Title: Q8SDA4, PHIKZ058 in Pseudomonas phage phiKZ

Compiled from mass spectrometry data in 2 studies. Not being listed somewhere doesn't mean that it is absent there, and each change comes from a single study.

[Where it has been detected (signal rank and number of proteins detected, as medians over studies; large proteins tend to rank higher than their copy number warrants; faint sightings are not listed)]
• cultured cells (Pseudomonas aeruginosa with Pseudomonas phage phiKZ) | #890 of 3000 (2 studies, 650 to 1100)

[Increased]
• Pseudomonas aeruginosa cells grown in culture; phiKZ infection (5 min) vs uninfected, without Juk: 7.8× (n=3)

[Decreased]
• Pseudomonas aeruginosa cells grown in culture; Juk-expressing vs Juk-lacking cells, both infected with phiKZ for 5 min: 6× (n=3)